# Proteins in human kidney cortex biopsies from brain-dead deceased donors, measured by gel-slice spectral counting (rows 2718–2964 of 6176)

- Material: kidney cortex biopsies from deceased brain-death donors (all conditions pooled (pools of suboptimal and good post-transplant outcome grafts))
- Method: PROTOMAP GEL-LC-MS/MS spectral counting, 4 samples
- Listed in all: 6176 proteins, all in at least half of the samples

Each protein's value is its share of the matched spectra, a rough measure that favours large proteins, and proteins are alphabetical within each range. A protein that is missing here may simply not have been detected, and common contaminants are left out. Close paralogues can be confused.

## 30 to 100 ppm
gene_name	accession	description
AAK1	Q2M2I8	AP2-associated protein kinase 1
ACAP2	Q15057	Arf-GAP with coiled-coil, ANK repeat and PH domain-containing protein 2
ACSM5	Q6NUN0	Acyl-coenzyme A synthetase ACSM5, mitochondrial
ACTL6A	O96019	Actin-like protein 6A
ACTR10	Q9NZ32	Actin-related protein 10
ACYP2	P14621	Acylphosphatase-2
AGA	P20933	N(4)-(beta-N-acetylglucosaminyl)-L-asparaginase
AGFG1	P52594	Arf-GAP domain and FG repeat-containing protein 1
AGPAT5	Q9NUQ2	1-acyl-sn-glycerol-3-phosphate acyltransferase epsilon
AHSA1	O95433	Activator of 90 kDa heat shock protein ATPase homolog 1
ALCAM	Q13740	CD166 antigen
AMDHD2	Q9Y303	N-acetylglucosamine-6-phosphate deacetylase
ANKHD1	Q8IWZ3	Ankyrin repeat and KH domain-containing protein 1
AP1M2	Q9Y6Q5	AP-1 complex subunit mu-2
ARHGAP24	Q8N264	Rho GTPase-activating protein 24
ARHGAP5	Q13017	Rho GTPase-activating protein 5
ARHGEF1	Q92888	Rho guanine nucleotide exchange factor 1
ARMCX2	Q7L311	Armadillo repeat-containing X-linked protein 2
ARMCX3	Q9UH62	Armadillo repeat-containing X-linked protein 3
ASPSCR1	Q9BZE9	Tether containing UBX domain for GLUT4
ATG7	O95352	Ubiquitin-like modifier-activating enzyme ATG7
ATP1B3	P54709	Sodium/potassium-transporting ATPase subunit beta-3
ATP2B4	P23634	Plasma membrane calcium-transporting ATPase 4
ATP2C1	P98194	Calcium-transporting ATPase type 2C member 1
BOLA2	Q9H3K6	BolA-like protein 2
BRCC3	P46736	Lys-63-specific deubiquitinase BRCC36
BUD31	P41223	Protein BUD31 homolog
CALU	O43852	Calumenin
CAMK2G	Q13555	Calcium/calmodulin-dependent protein kinase type II subunit gamma
CARMIL1	Q5VZK9	F-actin-uncapping protein LRRC16A
CCDC51	Q96ER9	Mitochondrial potassium channel
CCDC6	Q16204	Coiled-coil domain-containing protein 6
CCS	O14618	Copper chaperone for superoxide dismutase
CD74	P04233	HLA class II histocompatibility antigen gamma chain
CDH2	P19022	Cadherin-2
CELF1	Q92879	CUGBP Elav-like family member 1
CERT1	Q9Y5P4	Ceramide transfer protein
CFHR1	Q03591	Complement factor H-related protein 1
CHD4	Q14839	Chromodomain-helicase-DNA-binding protein 4
CHM	P24386	Rab proteins geranylgeranyltransferase component A 1
CHMP6	Q96FZ7	Charged multivesicular body protein 6
CHTOP	Q9Y3Y2	Chromatin target of PRMT1 protein
CHUK	O15111	Inhibitor of nuclear factor kappa-B kinase subunit alpha
CIAPIN1	Q6FI81	Anamorsin
CLASP1	Q7Z460	CLIP-associating protein 1
CLCNKB	P51801	Chloride channel protein ClC-Kb
CLTRN	Q9HBJ8	Collectrin
CNBP	P62633	CCHC-type zinc finger nucleic acid binding protein
COBL	O75128	Protein cordon-bleu
COG2	Q14746	Conserved oligomeric Golgi complex subunit 2
COG7	P83436	Conserved oligomeric Golgi complex subunit 7
COMMD3	Q9UBI1	COMM domain-containing protein 3
CPM	P14384	Carboxypeptidase M
CPSF1	Q10570	Cleavage and polyadenylation specificity factor subunit 1
CPSF2	Q9P2I0	Cleavage and polyadenylation specificity factor subunit 2
CPSF7	Q8N684	Cleavage and polyadenylation specificity factor subunit 7
CSK	P41240	Tyrosine-protein kinase CSK
CTPS1	P17812	CTP synthase 1
CUX1	P39880	Homeobox protein cut-like 1
CZIB	Q9NWV4	CXXC motif containing zinc binding protein
DAD1	P61803	Dolichyl-diphosphooligosaccharide--protein glycosyltransferase subunit DAD1
DAZAP1	Q96EP5	DAZ-associated protein 1
DCTN3	O75935	Dynactin subunit 3
DCTN4	Q9UJW0	Dynactin subunit 4
DDRGK1	Q96HY6	DDRGK domain-containing protein 1
DENR	O43583	Density-regulated protein
DES	P17661	Desmin
DIS3L2	Q8IYB7	DIS3-like exonuclease 2
DMAC2L	Q99766	ATP synthase subunit s, mitochondrial
DNAJC10	Q8IXB1	DnaJ homolog subfamily C member 10
DOCK9	Q9BZ29	Dedicator of cytokinesis protein 9
DRG1	Q9Y295	Developmentally-regulated GTP-binding protein 1
EBP	Q15125	3-beta-hydroxysteroid-Delta(8),Delta(7)-isomerase
EDC4	Q6P2E9	Enhancer of mRNA-decapping protein 4
EEF1E1	O43324	Eukaryotic translation elongation factor 1 epsilon-1
EFNB1	P98172	Ephrin-B1
EIF2B1	Q14232	Translation initiation factor eIF2B subunit alpha
EIF2B2	P49770	Translation initiation factor eIF2B subunit beta
ELMO3	Q96BJ8	Engulfment and cell motility protein 3
ELOC	Q15369	Elongin-C
ELP1	O95163	Elongator complex protein 1
ELP3	Q9H9T3	Elongator complex protein 3
ENAH	Q8N8S7	Protein enabled homolog
ENPP4	Q9Y6X5	Bis(5'-adenosyl)-triphosphatase ENPP4
EPB41	P11171	Protein 4.1
ERBB2	P04626	Receptor tyrosine-protein kinase erbB-2
ERBIN	Q96RT1	Erbin
ERLIN1	O75477	Erlin-1
ESPN	B1AK53	Espin
EXOC2	Q96KP1	Exocyst complex component 2
EXOC5	O00471	Exocyst complex component 5
FAF1	Q9UNN5	FAS-associated factor 1
FAM136A	Q96C01	Protein FAM136A
FASTKD5	Q7L8L6	FAST kinase domain-containing protein 5, mitochondrial
FLAD1	Q8NFF5	FAD synthase
GABARAPL2	P60520	Gamma-aminobutyric acid receptor-associated protein-like 2
GBA3	Q9H227	Cytosolic beta-glucosidase
GCSH	P23434	Glycine cleavage system H protein, mitochondrial
GNL1	P36915	Guanine nucleotide-binding protein-like 1
H2BC12L	P57053	Histone H2B type F-S
HDDC2	Q7Z4H3	5'-deoxynucleotidase HDDC2
HECTD3	Q5T447	E3 ubiquitin-protein ligase HECTD3
HERC4	Q5GLZ8	Probable E3 ubiquitin-protein ligase HERC4
HIGD1A	Q9Y241	HIG1 domain family member 1A, mitochondrial
HLA-DRA	P01903	HLA class II histocompatibility antigen, DR alpha chain
HMGN4	O00479	High mobility group nucleosome-binding domain-containing protein 4
HOOK2	Q96ED9	Protein Hook homolog 2
HSPBP1	Q9NZL4	Hsp70-binding protein 1
IFI16	Q16666	Gamma-interferon-inducible protein 16
IFIT3	O14879	Interferon-induced protein with tetratricopeptide repeats 3
IGF2BP2	Q9Y6M1	Insulin-like growth factor 2 mRNA-binding protein 2
IGKV4-1	P06312	Immunoglobulin kappa variable 4-1
IYD	Q6PHW0	Iodotyrosine deiodinase 1
KDM1A	O60341	Lysine-specific histone demethylase 1A
KYNU	Q16719	Kynureninase
LAMA2	P24043	Laminin subunit alpha-2
LCN2	P80188	Neutrophil gelatinase-associated lipocalin
LEMD3	Q9Y2U8	Inner nuclear membrane protein Man1
LIMCH1	Q9UPQ0	LIM and calponin homology domains-containing protein 1
LPA	P08519	Apolipoprotein(a)
LRATD2	Q96KN1	Protein LRATD2
LSM8	O95777	U6 snRNA-associated Sm-like protein LSm8
LZIC	Q8WZA0	Protein LZIC
LZTFL1	Q9NQ48	Leucine zipper transcription factor-like protein 1
MAD1L1	Q9Y6D9	Mitotic spindle assembly checkpoint protein MAD1
MAGT1	Q9H0U3	Dolichyl-diphosphooligosaccharide--protein glycosyltransferase subunit MAGT1
MAN1A1	P33908	Mannosyl-oligosaccharide 1,2-alpha-mannosidase IA
MAP1B	P46821	Microtubule-associated protein 1B
MAP2K1	Q02750	Dual specificity mitogen-activated protein kinase kinase 1
MAP2K3	P46734	Dual specificity mitogen-activated protein kinase kinase 3
MAPK14	Q16539	Mitogen-activated protein kinase 14
MBLAC2	Q68D91	Acyl-coenzyme A thioesterase MBLAC2
METAP2	P50579	Methionine aminopeptidase 2
MFF	Q9GZY8	Mitochondrial fission factor
MFN1	Q8IWA4	Mitofusin-1
MGLL	Q99685	Monoglyceride lipase
MOCS2	O96033	Molybdopterin synthase sulfur carrier subunit
MOXD1	Q6UVY6	DBH-like monooxygenase protein 1
MRI1	Q9BV20	Methylthioribose-1-phosphate isomerase
MRPL27	Q9P0M9	Large ribosomal subunit protein bL27m
MRPL38	Q96DV4	Large ribosomal subunit protein mL38
MRPL45	Q9BRJ2	Large ribosomal subunit protein mL45
MRPL48	Q96GC5	Large ribosomal subunit protein mL48
MRPS21	P82921	Small ribosomal subunit protein bS21m
MRPS25	P82663	Small ribosomal subunit protein mS25
MRPS5	P82675	Small ribosomal subunit protein uS5m
MSH2	P43246	DNA mismatch repair protein Msh2
MT-ND2	P03891	NADH-ubiquinone oxidoreductase chain 2
MTA2	O94776	Metastasis-associated protein MTA2
MTX3	Q5HYI7	Metaxin-3
MVK	Q03426	Mevalonate kinase
NAP1L1	P55209	Nucleosome assembly protein 1-like 1
NDUFAF2	Q8N183	NADH dehydrogenase [ubiquinone] 1 alpha subcomplex assembly factor 2
NDUFAF3	Q9BU61	NADH dehydrogenase [ubiquinone] 1 alpha subcomplex assembly factor 3
NDUFAF4	Q9P032	NADH dehydrogenase [ubiquinone] 1 alpha subcomplex assembly factor 4
NDUFV3	P56181	NADH dehydrogenase [ubiquinone] flavoprotein 3, mitochondrial
NEBL	O76041	Nebulette
NFKB1	P19838	Nuclear factor NF-kappa-B p105 subunit
NOP58	Q9Y2X3	Nucleolar protein 58
NT5C2	P49902	Cytosolic purine 5'-nucleotidase
NUDT12	Q9BQG2	NAD-capped RNA hydrolase NUDT12
NUP88	Q99567	Nuclear pore complex protein Nup88
OXSM	Q9NWU1	3-oxoacyl-[acyl-carrier-protein] synthase, mitochondrial
PAFAH2	Q99487	Platelet-activating factor acetylhydrolase 2, cytoplasmic
PAIP1	Q9H074	Polyadenylate-binding protein-interacting protein 1
PCDH1	Q08174	Protocadherin-1
PCNP	Q8WW12	PEST proteolytic signal-containing nuclear protein
PCTP	Q9UKL6	Phosphatidylcholine transfer protein
PCYT1A	P49585	Choline-phosphate cytidylyltransferase A
PDIA5	Q14554	Protein disulfide-isomerase A5
PELO	Q9BRX2	Protein pelota homolog
PGAM2	P15259	Phosphoglycerate mutase 2
PHKB	Q93100	Phosphorylase b kinase regulatory subunit beta
PHLDB2	Q86SQ0	Pleckstrin homology-like domain family B member 2
PITPNB	P48739	Phosphatidylinositol transfer protein beta isoform
PKP2	Q99959	Plakophilin-2
PLCB3	Q01970	1-phosphatidylinositol 4,5-bisphosphate phosphodiesterase beta-3
POGLUT3	Q7Z4H8	Protein O-glucosyltransferase 3
PPIH	O43447	Peptidyl-prolyl cis-trans isomerase H
PPP2R5D	Q14738	Serine/threonine-protein phosphatase 2A 56 kDa regulatory subunit delta isoform
PPP4R3A	Q6IN85	Serine/threonine-protein phosphatase 4 regulatory subunit 3A
PRKAB1	Q9Y478	5'-AMP-activated protein kinase subunit beta-1
PRKG1	Q13976	cGMP-dependent protein kinase 1
PRPSAP1	Q14558	Phosphoribosyl pyrophosphate synthase-associated protein 1
PSIP1	O75475	PC4 and SFRS1-interacting protein
PTBP3	O95758	Polypyrimidine tract-binding protein 3
PTPN6	P29350	Tyrosine-protein phosphatase non-receptor type 6
PTRH2	Q9Y3E5	Peptidyl-tRNA hydrolase 2, mitochondrial
PURB	Q96QR8	Transcriptional regulator protein Pur-beta
QNG1	Q5T6V5	Queuosine 5'-phosphate N-glycosylase/hydrolase
RHEB	Q15382	GTP-binding protein Rheb
RIGI	O95786	Antiviral innate immune response receptor RIG-I
RMDN3	Q96TC7	Regulator of microtubule dynamics protein 3
RRAGA	Q7L523	Ras-related GTP-binding protein A
RTKN	Q9BST9	Rhotekin
SCO2	O43819	Protein SCO2 homolog, mitochondrial
SEC63	Q9UGP8	Translocation protein SEC63 homolog
SELENOH	Q8IZQ5	Selenoprotein H
SEPHS1	P49903	Selenide, water dikinase 1
SEPSECS	Q9HD40	O-phosphoseryl-tRNA(Sec) selenium transferase
SEPTIN6	Q14141	Septin-6
SGTA	O43765	Small glutamine-rich tetratricopeptide repeat-containing protein alpha
SLC12A6	Q9UHW9	Solute carrier family 12 member 6
SLC1A5	Q15758	Neutral amino acid transporter B(0)
SLC25A42	Q86VD7	Mitochondrial coenzyme A transporter SLC25A42
SLC2A9	Q9NRM0	Solute carrier family 2, facilitated glucose transporter member 9
SLC35F6	Q8N357	Solute carrier family 35 member F6
SMU1	Q2TAY7	WD40 repeat-containing protein SMU1
SNF8	Q96H20	Vacuolar-sorting protein SNF8
SNX30	Q5VWJ9	Sorting nexin-30
SPAG7	O75391	Sperm-associated antigen 7
SPCS3	P61009	Signal peptidase complex subunit 3
STAMBP	O95630	STAM-binding protein
SURF1	Q15526	Surfeit locus protein 1
SYMPK	Q92797	Symplekin
SYNGR2	O43760	Synaptogyrin-2
TBC1D9B	Q66K14	TBC1 domain family member 9B
TBL2	Q9Y4P3	Transducin beta-like protein 2
TEX10	Q9NXF1	Testis-expressed protein 10
THOP1	P52888	Thimet oligopeptidase
THSD7A	Q9UPZ6	Thrombospondin type-1 domain-containing protein 7A
TIAL1	Q01085	Nucleolysin TIAR
TIMM29	Q9BSF4	Mitochondrial import inner membrane translocase subunit Tim29
TIPRL	O75663	TIP41-like protein
TM9SF4	Q92544	Transmembrane 9 superfamily member 4
TMEM109	Q9BVC6	Voltage-gated monoatomic cation channel TMEM109
TMEM256	Q8N2U0	Transmembrane protein 256
TMX2	Q9Y320	Thioredoxin-related transmembrane protein 2
TPRN	Q4KMQ1	Taperin
TRAM1	Q15629	Translocating chain-associated membrane protein 1
TSG101	Q99816	Tumor susceptibility gene 101 protein
TSPO	P30536	Translocator protein
TUBB6	Q9BUF5	Tubulin beta-6 chain
UBE2D3	P61077	Ubiquitin-conjugating enzyme E2 D3
UBE2V2	Q15819	Ubiquitin-conjugating enzyme E2 variant 2
UCHL5	Q9Y5K5	Ubiquitin carboxyl-terminal hydrolase isozyme L5
UQCC2	Q9BRT2	Ubiquinol-cytochrome c reductase complex assembly factor 2
USE1	Q9NZ43	Vesicle transport protein USE1
VASN	Q6EMK4	Vasorin
VPS36	Q86VN1	Vacuolar protein-sorting-associated protein 36
VPS4A	Q9UN37	Vacuolar protein sorting-associated protein 4A
VTA1	Q9NP79	Vacuolar protein sorting-associated protein VTA1 homolog
VTI1B	Q9UEU0	Vesicle transport through interaction with t-SNAREs homolog 1B
VWF	P04275	von Willebrand factor
WASHC3	Q9Y3C0	WASH complex subunit 3
XPNPEP3	Q9NQH7	Xaa-Pro aminopeptidase 3
YKT6	O15498	Synaptobrevin homolog YKT6